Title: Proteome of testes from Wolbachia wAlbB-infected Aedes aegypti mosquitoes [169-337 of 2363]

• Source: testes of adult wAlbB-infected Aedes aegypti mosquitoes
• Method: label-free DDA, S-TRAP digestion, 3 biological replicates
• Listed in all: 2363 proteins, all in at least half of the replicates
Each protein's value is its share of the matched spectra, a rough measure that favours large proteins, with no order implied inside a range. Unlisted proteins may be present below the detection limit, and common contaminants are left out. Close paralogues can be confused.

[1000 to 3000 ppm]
• 110676505 – Uncharacterized protein
• 110677051 – Uncharacterized protein
• 110678949 – Ribosomal protein L3
• 110680505 – Uncharacterized protein
• 23687404 – Glyceraldehyde-3-phosphate dehydrogenase
• 23687579 – Ubiquitin carboxyl-terminal hydrolase 7
• 5564768 – transketolase
• 5565777 – TATA-binding protein interacting (TIP20) domain-containing protein
• 5567347 – Uncharacterized protein
• 5567414 – C-1-tetrahydrofolate synthase, cytoplasmic
• 5568141 – Calcium-transporting ATPase
• 5568365 – Malic enzyme
• 5568557 – Uncharacterized protein
• 5569520 – Malate dehydrogenase
• 5569895 – L-gulonate 3-dehydrogenase
• 5570107 – Uncharacterized protein
• 5570276 – aconitate hydratase
• 5570534 – K Homology domain-containing protein
• 5571150 – ATP synthase subunit gamma
• 5571172 – Uncharacterized protein
• 5571557 – Prolyl endopeptidase
• 5572071 – T-complex protein 1 subunit epsilon
• 5572671 – GMP synthase (glutamine-hydrolyzing)
• 5572760 – Sarcosine dehydrogenase, mitochondrial
• 5572786 – Glutamine synthetase
• 5573651 – Ribonucleoside-diphosphate reductase
• 5574161 – Myosin tail domain-containing protein
• 5575274 – Succinate--CoA ligase
• 5575843 – 26S proteasome regulatory subunit S3
• 5576237 – Microtubule-actin cross-linking factor 1
• 5577095 – Glucose-6-phosphate isomerase
• 5578405 – Uncharacterized protein
• 5578622 – PurE domain-containing protein
• 5578745 – Tumour suppressor p53-binding protein-1 Tudor domain-containing protein
• 5580329 – Small ribosomal subunit protein RACK1
• AAEL005901 – Small ribosomal subunit protein eS1
• PGK – Phosphoglycerate kinase
• RNR1 – Ribonucleoside-diphosphate reductase
• RpS16 – Small ribosomal subunit protein uS9

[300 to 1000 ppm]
• 110673996 – Regulator of chromosome condensation
• 110674840 – Uncharacterized protein
• 110675672 – Uncharacterized protein
• 110675885 – Uncharacterized protein
• 110676232 – 40S ribosomal protein S4
• 110676734 – Histone H2B
• 110677663 – Uncharacterized protein
• 110677874 – Histone H4
• 110677914 – Uncharacterized protein
• 110677964 – H15 domain-containing protein
• 110678200 – Histone H2B
• 110678204 – Uncharacterized protein
• 110678220 – Histone H2B
• 110678225 – Uncharacterized protein
• 110678228 – Histone H2B
• 110678246 – Histone H2B
• 110678294 – Histone H2B
• 110678530 – Endoplasmic reticulum chaperone BIP
• 110678859 – 26S proteasome non-ATPase regulatory subunit 6
• 110678873 – Peptidase S1 domain-containing protein
• 110678936 – Uncharacterized protein
• 110680273 – Nuclear migration protein nudC
• 110680330 – Rasputin
• 110680553 – Vacuolar proton pump subunit B
• 110680710 – H15 domain-containing protein
• 110680720 – Histone H2B
• 110680755 – Peptidyl-prolyl cis-trans isomerase
• 110680974 – Histone H2B
• 110680987 – Histone H2B
• 23687815 – Mitochondrial 2-oxoglutarate/malate carrier protein
• 5563729 – Aldehyde dehydrogenase domain-containing protein
• 5563904 – Enoyl-CoA hydratase, mitochondrial
• 5564133 – NADP-dependent oxidoreductase domain-containing protein
• 5564249 – Uncharacterized protein
• 5564492 – dihydrolipoyllysine-residue acetyltransferase
• 5564744 – Uncharacterized protein
• 5564860 – RNA helicase
• 5564878 – Mitochondrial cytochrome c
• 5565085 – 26S proteasome regulatory subunit 8
• 5565927 – Uncharacterized protein
• 5566092 – Cytochrome c oxidase subunit 4
• 5566119 – V-type proton ATPase subunit C
• 5566442 – phosphoribosylformylglycinamidine synthase
• 5566973 – Glycine--tRNA ligase
• 5566981 – long-chain-fatty-acid--CoA ligase
• 5567287 – Uncharacterized protein
• 5567329 – Cytosolic fatty-acid binding proteins domain-containing protein
• 5567423 – Phosphoglycerate mutase
• 5567576 – Tubulin alpha chain
• 5567839 – Calreticulin
• 5567857 – 26S proteasome non-ATPase regulatory subunit 2
• 5567930 – EF-hand domain-containing protein
• 5568303 – DUF4780 domain-containing protein
• 5568355 – glutathione transferase
• 5568797 – Uncharacterized protein
• 5569333 – Short/branched chain specific acyl-CoA dehydrogenase, mitochondrial
• 5569529 – Large ribosomal subunit protein uL6
• 5569582 – Large ribosomal subunit protein eL22
• 5569680 – Piwi-like protein 2
• 5569712 – Tudor domain-containing protein
• 5569945 – Bleomycin hydrolase
• 5570127 – F14p3.9 protein (auxin transport protein)
• 5570735 – Elongation factor Tu
• 5570746 – Kinesin-like protein
• 5570968 – Uncharacterized protein
• 5571006 – RNA helicase
• 5571664 – Enolase
• 5571783 – T-complex protein 1 subunit alpha
• 5571785 – Uncharacterized protein
• 5571809 – Nuclear migration protein nudC
• 5571932 – Phosphotransferase
• 5572106 – Tripeptidyl-peptidase 2
• 5572284 – Small ribosomal subunit protein uS4
• 5572365 – Small ribosomal subunit protein uS13
• 5572546 – EGF-like domain-containing protein
• 5572582 – Proteasome subunit alpha type
• 5572725 – Ribosomal protein L4
• 5573264 – Uncharacterized protein
• 5573326 – RNA helicase
• 5573443 – peptidylprolyl isomerase
• 5573654 – Trifunctional purine biosynthetic protein adenosine-3
• 5573696 – Trehalose 6-phosphate phosphatase
• 5573712 – Uncharacterized protein
• 5573963 – protein-synthesizing GTPase
• 5573974 – 60S acidic ribosomal protein P0
• 5574193 – 1-Cys peroxiredoxin
• 5574376 – PPM-type phosphatase domain-containing protein
• 5574388 – Class II aldolase/adducin N-terminal domain-containing protein
• 5574403 – Sorbitol dehydrogenase
• 5574420 – Succinyl-CoA:3-ketoacid-coenzyme A transferase
• 5574590 – Hydroxysteroid dehydrogenase-like protein 2
• 5574978 – Serine hydroxymethyltransferase
• 5575105 – 40S ribosomal protein S15
• 5575223 – Succinate dehydrogenase [ubiquinone] flavoprotein subunit, mitochondrial
• 5575377 – Actin-interacting protein 1
• 5575463 – Uncharacterized protein
• 5575512 – Uncharacterized protein
• 5575986 – Dihydrolipoyllysine-residue succinyltransferase component of 2-oxoglutarate dehydrogenase complex, mitochondrial
• 5575993 – Uncharacterized protein
• 5576043 – Peptidase M16C associated domain-containing protein
• 5576170 – Nucleoside diphosphate kinase
• 5576266 – 26S proteasome subunit S9
• 5576366 – Dipeptidyl peptidase 3
• 5576472 – thioredoxin-disulfide reductase (NADPH)
• 5576532 – Aspartate aminotransferase
• 5576555 – proton-translocating NAD(P)(+) transhydrogenase
• 5576737 – Cytosol aminopeptidase domain-containing protein
• 5576957 – Puromycin-sensitive aminopeptidase
• 5577026 – NADH dehydrogenase [ubiquinone] 1 alpha subcomplex subunit 10, mitochondrial
• 5577035 – 26S proteasome regulatory subunit 7
• 5577369 – Isocitrate dehydrogenase
• 5577719 – Profilin
• 5577723 – RNA helicase
• 5578748 – RRM domain-containing protein
• 5578788 – Histone H2B
• 5578864 – Putative translation initiation inhibitor UK114/IBM1
• 5579111 – Eukaryotic translation initiation factor 5A
• 5579176 – Nucleoprotein TPR
• 5579795 – Actin depolymerizing factor
• 5579809 – Rasputin
• 5580166 – Triosephosphate isomerase
• 5580262 – DNA topoisomerase 2
• A0A903VWI7 – Uncharacterized protein
• AAEL001134 – Probable methylmalonate-semialdehyde/malonate-semialdehyde dehydrogenase [acylating], mitochondrial
• eIF3-S10 – Eukaryotic translation initiation factor 3 subunit A
• PLIN1 – Lipid storage droplet protein 1
• RpL18 – Large ribosomal subunit protein eL18
• RpL5 – Large ribosomal subunit protein uL18
• TPx – thioredoxin-dependent peroxiredoxin
• VATB – Vacuolar proton pump subunit B